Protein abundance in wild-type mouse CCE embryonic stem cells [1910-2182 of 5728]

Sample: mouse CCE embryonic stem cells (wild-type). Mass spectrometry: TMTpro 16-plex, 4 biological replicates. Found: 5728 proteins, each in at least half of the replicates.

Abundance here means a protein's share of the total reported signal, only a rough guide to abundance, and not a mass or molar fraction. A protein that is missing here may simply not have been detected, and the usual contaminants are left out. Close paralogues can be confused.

| Gene | Protein | Amount (ppm) |
| --- | --- | --- |
| Cd2bp2 | CD2 antigen cytoplasmic tail-binding protein 2 | 56 |
| Arpc1a | Actin-related protein 2/3 complex subunit 1A | 56 |
| Bpnt1 | 3'(2'),5'-bisphosphate nucleotidase 1 | 56 |
| Nop14 | Nucleolar protein 14 | 56 |
| Ptpn23 | Tyrosine-protein phosphatase non-receptor type 23 | 56 |
| Myo1b | Unconventional myosin-Ib | 56 |
| Leng8 | Leukocyte receptor cluster member 8 homolog | 56 |
| Ndufs3 | NADH dehydrogenase [ubiquinone] iron-sulfur protein 3, mitochondrial | 56 |
| Nup43 | Nucleoporin Nup43 | 56 |
| Gsk3a | Glycogen synthase kinase-3 alpha | 55 |
| Gfm2 | Ribosome-releasing factor 2, mitochondrial | 55 |
| Klf5 | Krueppel-like factor 5 | 55 |
| Ago2 | Protein argonaute-2 | 55 |
| Ube2s | Ubiquitin-conjugating enzyme E2 S | 55 |
| Pygb | Glycogen phosphorylase, brain form | 55 |
| Rps15 | Small ribosomal subunit protein uS19 | 55 |
| Nudt9 | ADP-ribose pyrophosphatase, mitochondrial | 55 |
| Nt5c3b | 7-methylguanosine phosphate-specific 5'-nucleotidase | 55 |
| Smyd5 | Protein-lysine N-trimethyltransferase SMYD5 | 55 |
| Eif2b2 | Translation initiation factor eIF2B subunit beta | 55 |
| Ptpn11 | Tyrosine-protein phosphatase non-receptor type 11 | 55 |
| Arpc1b | Actin-related protein 2/3 complex subunit 1B | 55 |
| Crlf3 | Cytokine receptor-like factor 3 | 55 |
| Rpa2 | Replication protein A 32 kDa subunit | 55 |
| Utp6 | U3 small nucleolar RNA-associated protein 6 homolog | 55 |
| Skp2 | S-phase kinase-associated protein 2 | 55 |
| Ddah2 | Putative hydrolase DDAH2 | 55 |
| Cbx5 | Chromobox protein homolog 5 | 54 |
| Mvp | Major vault protein | 54 |
| Lactb2 | Endoribonuclease LACTB2 | 54 |
| Blvra | Biliverdin reductase A | 54 |
| Chlsn | Cholesin | 54 |
| Cryzl1 | Quinone oxidoreductase-like protein 1 | 54 |
| Snrpd3 | Small nuclear ribonucleoprotein Sm D3 | 54 |
| Nop16 | Nucleolar protein 16 | 54 |
| C1qbp | Complement component 1 Q subcomponent-binding protein, mitochondrial | 54 |
| Eif2b5 | Translation initiation factor eIF2B subunit epsilon | 54 |
| Psmd9 | 26S proteasome non-ATPase regulatory subunit 9 | 54 |
| Iws1 | Protein IWS1 homolog | 54 |
| Utp20 | Small subunit processome component 20 homolog | 54 |
| Polr2h | DNA-directed RNA polymerases I, II, and III subunit RPABC3 | 54 |
| Cit | Citron Rho-interacting kinase | 54 |
| Arl8b | ADP-ribosylation factor-like protein 8B | 54 |
| Fam50a | Protein FAM50A | 54 |
| Cbfb | Core-binding factor subunit beta | 54 |
| Mme | Neprilysin | 54 |
| Cdc16 | Cell division cycle protein 16 homolog | 54 |
| Jpt2 | Jupiter microtubule associated homolog 2 | 54 |
| Ccdc47 | PAT complex subunit CCDC47 | 54 |
| Ppil2 | RING-type E3 ubiquitin-protein ligase PPIL2 | 54 |
| Obsl1 | Obscurin-like protein 1 | 54 |
| Mast3 | Microtubule-associated serine/threonine-protein kinase 3 | 53 |
| Gcna | Germ cell nuclear acidic protein | 53 |
| N4bp1 | NEDD4-binding protein 1 | 53 |
| Rcor2 | REST corepressor 2 | 53 |
| Arpc3 | Actin-related protein 2/3 complex subunit 3 | 53 |
| Pih1d1 | PIH1 domain-containing protein 1 | 53 |
| Ube2c | Ubiquitin-conjugating enzyme E2 C | 53 |
| Snrpe | Small nuclear ribonucleoprotein E | 53 |
| Swap70 | Switch-associated protein 70 | 53 |
| Prim2 | DNA primase large subunit | 53 |
| Mydgf | Myeloid-derived growth factor | 53 |
| Qki | KH domain-containing RNA-binding protein QKI | 53 |
| Thyn1 | Thymocyte nuclear protein 1 | 53 |
| Spry4 | Protein sprouty homolog 4 | 53 |
| Bccip | BRCA2 and CDKN1A-interacting protein | 53 |
| Thoc1 | THO complex subunit 1 | 53 |
| Sumo2 | Small ubiquitin-related modifier 2 | 53 |
| Gale | UDP-glucose 4-epimerase | 53 |
| Larp7 | La-related protein 7 | 53 |
| Ppcs | Phosphopantothenate--cysteine ligase | 53 |
| Itga3 | Integrin alpha-3 | 53 |
| Psmg2 | Proteasome assembly chaperone 2 | 53 |
| Gss | Glutathione synthetase | 52 |
| Cwc27 | Spliceosome-associated protein CWC27 homolog | 52 |
| Mrps26 | Small ribosomal subunit protein mS26 | 52 |
| Pmm2 | Phosphomannomutase 2 | 52 |
| Iscu | Iron-sulfur cluster assembly enzyme ISCU | 52 |
| Trmt5 | tRNA (guanine(37)-N(1))-methyltransferase | 52 |
| Rrp9 | U3 small nucleolar RNA-interacting protein 2 | 52 |
| Map2k4 | Dual specificity mitogen-activated protein kinase kinase 4 | 52 |
| Khdrbs1 | KH domain-containing, RNA-binding, signal transduction-associated protein 1 | 52 |
| Slc16a1 | Monocarboxylate transporter 1 | 52 |
| Nup35 | Nucleoporin NUP35 | 52 |
| Ccdc124 | Coiled-coil domain-containing protein 124 | 52 |
| Esrrb | Steroid hormone receptor ERR2 | 52 |
| Galnt2 | Polypeptide N-acetylgalactosaminyltransferase 2 | 52 |
| Gnai1 | Guanine nucleotide-binding protein G(i) subunit alpha-1 | 52 |
| Slc7a1 | High affinity cationic amino acid transporter 1 | 52 |
| Cbr3 | Carbonyl reductase [NADPH] 3 | 52 |
| Nob1 | RNA-binding protein NOB1 | 52 |
| Pura | Transcriptional activator protein Pur-alpha | 52 |
| Srebf2 | Sterol regulatory element-binding protein 2 | 52 |
| Cd63 | CD63 antigen | 52 |
| Rala | Ras-related protein Ral-A | 52 |
| Cog7 | Conserved oligomeric Golgi complex subunit 7 | 52 |
| Srp9 | Signal recognition particle 9 kDa protein | 52 |
| Mrpl4 | Large ribosomal subunit protein uL4m | 52 |
| Carnmt1 | Carnosine N-methyltransferase | 51 |
| Uri1 | Unconventional prefoldin RPB5 interactor | 51 |
| Naxe | NAD(P)H-hydrate epimerase | 51 |
| Dock7 | Dedicator of cytokinesis protein 7 | 51 |
| Rnf20 | E3 ubiquitin-protein ligase BRE1A | 51 |
| Larp4b | La-related protein 4B | 51 |
| Champ1 | Chromosome alignment-maintaining phosphoprotein 1 | 51 |
| Mrps6 | Small ribosomal subunit protein bS6m | 51 |
| Ufd1 | Ubiquitin recognition factor in ER-associated degradation protein 1 | 51 |
| Nudcd3 | NudC domain-containing protein 3 | 51 |
| Dock1 | Dedicator of cytokinesis protein 1 | 51 |
| Tet2 | Methylcytosine dioxygenase TET2 | 51 |
| Plcd1 | 1-phosphatidylinositol 4,5-bisphosphate phosphodiesterase delta-1 | 51 |
| Timeless | Protein timeless homolog | 51 |
| Akap1 | A-kinase anchor protein 1, mitochondrial | 51 |
| Mtor | Serine/threonine-protein kinase mTOR | 51 |
| Vps36 | Vacuolar protein-sorting-associated protein 36 | 51 |
| Cbx1 | Chromobox protein homolog 1 | 51 |
| Tlk1 | Serine/threonine-protein kinase tousled-like 1 | 51 |
| Pole | DNA polymerase epsilon catalytic subunit A | 50 |
| Htatsf1 | 17S U2 SnRNP complex component HTATSF1 | 50 |
| Rbx1 | E3 ubiquitin-protein ligase RBX1 | 50 |
| Pwp1 | Periodic tryptophan protein 1 homolog | 50 |
| Unc119b | Protein unc-119 homolog B | 50 |
| Pcca | Propionyl-CoA carboxylase alpha chain, mitochondrial | 50 |
| Nipsnap2 | Protein NipSnap homolog 2 | 50 |
| Mrps9 | Small ribosomal subunit protein uS9m | 50 |
| Ppa2 | Inorganic pyrophosphatase 2, mitochondrial | 50 |
| Psme3ip1 | PSME3-interacting protein | 50 |
| Brd4 | Bromodomain-containing protein 4 | 50 |
| Ubqln1 | Ubiquilin-1 | 50 |
| Raver1 | Ribonucleoprotein PTB-binding 1 | 50 |
| Wipi2 | WD repeat domain phosphoinositide-interacting protein 2 | 50 |
| Uba5 | Ubiquitin-like modifier-activating enzyme 5 | 50 |
| Rpap1 | RNA polymerase II-associated protein 1 | 50 |
| Copz1 | Coatomer subunit zeta-1 | 50 |
| Gpx4 | Phospholipid hydroperoxide glutathione peroxidase GPX4 | 50 |
| Smarcb1 | SWI/SNF-related matrix-associated actin-dependent regulator of chromatin subfamily B member 1 | 50 |
| Scly | Selenocysteine lyase | 50 |
| Kdm5c | Lysine-specific demethylase 5C | 50 |
| Tmsb10 | Thymosin beta-10 | 50 |
| Dcp1a | mRNA-decapping enzyme 1A | 50 |
| Mt2 | Metallothionein-2 | 50 |
| Pdk3 | [Pyruvate dehydrogenase (acetyl-transferring)] kinase isozyme 3, mitochondrial | 50 |
| Q3U6N9 | UPF0488 protein C8orf33 homolog | 50 |
| Mob1b | MOB kinase activator 1B | 50 |
| Fah | Fumarylacetoacetase | 50 |
| Blvrb | Flavin reductase (NADPH) | 49 |
| Fn1 | Fibronectin | 49 |
| Add3 | Gamma-adducin | 49 |
| Mrps16 | Small ribosomal subunit protein bS16m | 49 |
| Armc8 | Armadillo repeat-containing protein 8 | 49 |
| Nucb1 | Nucleobindin-1 | 49 |
| Aurka | Aurora kinase A | 49 |
| Tpx2 | Targeting protein for Xklp2 | 49 |
| Cpt1a | Carnitine O-palmitoyltransferase 1, liver isoform | 49 |
| Dnaja3 | DnaJ homolog subfamily A member 3, mitochondrial | 49 |
| Rab2b | Ras-related protein Rab-2B | 49 |
| Crocc | Rootletin | 49 |
| Phpt1 | 14 kDa phosphohistidine phosphatase | 49 |
| Apobec3 | DNA dC->dU-editing enzyme APOBEC-3 | 49 |
| Rbm22 | Pre-mRNA-splicing factor RBM22 | 49 |
| Acsf2 | Medium-chain acyl-CoA ligase ACSF2, mitochondrial | 49 |
| Polr3b | DNA-directed RNA polymerase III subunit RPC2 | 48 |
| Golga4 | Golgin subfamily A member 4 | 48 |
| Gtf3c1 | General transcription factor 3C polypeptide 1 | 48 |
| Creld2 | Protein disulfide isomerase Creld2 | 48 |
| Atf7ip | Activating transcription factor 7-interacting protein 1 | 48 |
| Ero1a | ERO1-like protein alpha | 48 |
| Wdr3 | WD repeat-containing protein 3 | 48 |
| Riox2 | Ribosomal oxygenase 2 | 48 |
| Eps15l1 | Epidermal growth factor receptor substrate 15-like 1 | 48 |
| Trub1 | Pseudouridylate synthase TRUB1 | 48 |
| Aacs | Acetoacetyl-CoA synthetase | 48 |
| Oxct1 | Succinyl-CoA:3-ketoacid coenzyme A transferase 1, mitochondrial | 48 |
| Dnmt3l | DNA (cytosine-5)-methyltransferase 3-like | 48 |
| Sltm | SAFB-like transcription modulator | 48 |
| Slc25a1 | Tricarboxylate transport protein, mitochondrial | 48 |
| Pdcd2 | Programmed cell death protein 2 | 48 |
| Rabgap1 | Rab GTPase-activating protein 1 | 48 |
| Ankmy2 | Ankyrin repeat and MYND domain-containing protein 2 | 48 |
| Nle1 | Notchless protein homolog 1 | 47 |
| Ezh2 | Histone-lysine N-methyltransferase EZH2 | 47 |
| Igf2r | Cation-independent mannose-6-phosphate receptor | 47 |
| Eci1 | Enoyl-CoA delta isomerase 1, mitochondrial | 47 |
| Vps25 | Vacuolar protein-sorting-associated protein 25 | 47 |
| Rai14 | Ankycorbin | 47 |
| Anapc7 | Anaphase-promoting complex subunit 7 | 47 |
| Rnf114 | E3 ubiquitin-protein ligase RNF114 | 47 |
| Srsf10 | Serine/arginine-rich splicing factor 10 | 47 |
| Oga | Protein O-GlcNAcase | 47 |
| Sms | Spermine synthase | 47 |
| Pard3 | Partitioning defective 3 homolog | 47 |
| Jmjd1c | Probable JmjC domain-containing histone demethylation protein 2C | 47 |
| Aar2 | Protein AAR2 homolog | 47 |
| Znf532 | Zinc finger protein 532 | 47 |
| Apoe | Apolipoprotein E | 47 |
| Rraga | Ras-related GTP-binding protein A | 47 |
| Osbpl9 | Oxysterol-binding protein-related protein 9 | 47 |
| Sumf2 | Inactive C-alpha-formylglycine-generating enzyme 2 | 47 |
| Atp6v0c | V-type proton ATPase 16 kDa proteolipid subunit c | 47 |
| Ubxn4 | UBX domain-containing protein 4 | 47 |
| Scamp3 | Secretory carrier-associated membrane protein 3 | 47 |
| Bud31 | Protein BUD31 homolog | 47 |
| Slc39a8 | Metal cation symporter ZIP8 | 46 |
| Edc3 | Enhancer of mRNA-decapping protein 3 | 46 |
| Fau | Ubiquitin-like FUBI-ribosomal protein eS30 fusion protein | 46 |
| Sp1 | Transcription factor Sp1 | 46 |
| Pcyox1l | Prenylcysteine oxidase 1-like | 46 |
| Leo1 | RNA polymerase-associated protein LEO1 | 46 |
| Gnl2 | Nucleolar GTP-binding protein 2 | 46 |
| Exosc9 | Exosome complex component RRP45 | 46 |
| Anapc1 | Anaphase-promoting complex subunit 1 | 46 |
| Dido1 | Death-inducer obliterator 1 | 46 |
| Far1 | Fatty acyl-CoA reductase 1 | 46 |
| Rock2 | Rho-associated protein kinase 2 | 46 |
| Ankfy1 | Rabankyrin-5 | 46 |
| Erc1 | ELKS/Rab6-interacting/CAST family member 1 | 46 |
| Taf7 | Transcription initiation factor TFIID subunit 7 | 46 |
| Pycr3 | Pyrroline-5-carboxylate reductase 3 | 46 |
| Anxa4 | Annexin A4 | 46 |
| Safb2 | Scaffold attachment factor B2 | 46 |
| Ric8a | Chaperone Ric-8A | 46 |
| Zbtb8os | Protein archease | 46 |
| Mrpl48 | Large ribosomal subunit protein mL48 | 46 |
| Hmgcl | Hydroxymethylglutaryl-CoA lyase, mitochondrial | 45 |
| Fbxo22 | F-box only protein 22 | 45 |
| Spcs3 | Signal peptidase complex subunit 3 | 45 |
| Haus3 | HAUS augmin-like complex subunit 3 | 45 |
| Riok2 | Serine/threonine-protein kinase RIO2 | 45 |
| Mrps28 | Small ribosomal subunit protein bS1m | 45 |
| Actr8 | Actin-related protein 8 | 45 |
| Vrk1 | Serine/threonine-protein kinase VRK1 | 45 |
| Mrpl37 | Large ribosomal subunit protein mL37 | 45 |
| Cnot2 | CCR4-NOT transcription complex subunit 2 | 45 |
| Snap23 | Synaptosomal-associated protein 23 | 45 |
| Timm17b | Mitochondrial import inner membrane translocase subunit Tim17-B | 45 |
| Gnl1 | Guanine nucleotide-binding protein-like 1 | 45 |
| Arl8a | ADP-ribosylation factor-like protein 8A | 45 |
| Guk1 | Guanylate kinase | 45 |
| Kif22 | Kinesin-like protein KIF22 | 45 |
| Ube2e3 | Ubiquitin-conjugating enzyme E2 E3 | 45 |
| Alpl | Alkaline phosphatase, tissue-nonspecific isozyme | 45 |
| Tmco1 | Calcium load-activated calcium channel | 45 |
| Fabp3 | Fatty acid-binding protein, heart | 45 |
| Spag7 | Sperm-associated antigen 7 | 45 |
| Golga3 | Golgin subfamily A member 3 | 45 |
| Derl1 | Derlin-1 | 45 |
| Wwc2 | Protein WWC2 | 45 |
| Tubg1 | Tubulin gamma-1 chain | 44 |
| Dtd2 | D-aminoacyl-tRNA deacylase 2 | 44 |
| Pcyt1b | Choline-phosphate cytidylyltransferase B | 44 |
| Dhrs7b | Dehydrogenase/reductase SDR family member 7B | 44 |
| Ostf1 | Osteoclast-stimulating factor 1 | 44 |
| Rfk | Riboflavin kinase | 44 |
| Znf638 | Zinc finger protein 638 | 44 |
| Bud23 | 18S rRNA (guanine-N(7))-methyltransferase | 44 |
| Prkacb | cAMP-dependent protein kinase catalytic subunit beta | 44 |
| Ecd | Protein ecdysoneless homolog | 44 |
| Txndc5 | Thioredoxin domain-containing protein 5 | 44 |
| Abcf3 | ATP-binding cassette sub-family F member 3 | 44 |
| Ttc12 | Tetratricopeptide repeat protein 12 | 44 |
| Mapk9 | Mitogen-activated protein kinase 9 | 44 |
| Cwc22 | Pre-mRNA-splicing factor CWC22 homolog | 44 |
| Lrp2 | Low-density lipoprotein receptor-related protein 2 | 44 |
| Tfe3 | Transcription factor E3 | 44 |
| Ghitm | Growth hormone-inducible transmembrane protein | 44 |
| Aff4 | AF4/FMR2 family member 4 | 44 |
| Czib | CXXC motif containing zinc binding protein | 44 |
| Ccna2 | Cyclin-A2 | 44 |
| Nup85 | Nuclear pore complex protein Nup85 | 43 |
| Slc1a4 | Neutral amino acid transporter A | 43 |
| Pak4 | Serine/threonine-protein kinase PAK 4 | 43 |
| Ctc1 | CST complex subunit CTC1 | 43 |
| Nelfcd | Negative elongation factor D | 43 |